**gidA tRNA uridine 5-carboxymethylaminomethyl modification enzyme MnmG in Acinetobacter baumannii**

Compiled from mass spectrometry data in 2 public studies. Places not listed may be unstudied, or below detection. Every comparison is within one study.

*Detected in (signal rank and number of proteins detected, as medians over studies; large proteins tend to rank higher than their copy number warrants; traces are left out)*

- cultured cells | rank 660 of 2000 (2 studies, 550 to 780)

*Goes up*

- whole-cell lysates of Acinetobacter baumannii AB5075 grown in LB; surA skp degP triple knockout vs wild type: 1.9x (n=3)
- membrane fractions of Acinetobacter baumannii AB5075 grown in LB; surA skp degP triple knockout vs wild type: 1.8x (n=3)